# Synuclein, gamma b (breast cancer-specific protein 1) (sncgb), Danio rerio [A0A2R8RP85]

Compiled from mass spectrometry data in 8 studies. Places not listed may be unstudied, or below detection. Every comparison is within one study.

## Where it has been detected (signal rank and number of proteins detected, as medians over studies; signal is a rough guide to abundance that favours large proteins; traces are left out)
tectum and habenula	#65 of 720 (1 study)
medulla oblongata	#96 of 580 (1 study)
telencephalon	#110 of 420 (2 studies, 59 to 170)
eye	#230 of 1700 (2 studies, 170 to 290)
larva	#670 of 6000 (1 study)
embryo	#2000 of 7700 (1 study)
atrium	#3100 of 5300 (1 study)
larval trunk	#3600 of 5700 (1 study)

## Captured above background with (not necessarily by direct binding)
BONCAT (DBCO-agarose click) pull-downs from whole zebrafish larvae; AHA-labeled (4 mM, 48 h) vs unlabeled control: 3.4× (n=3)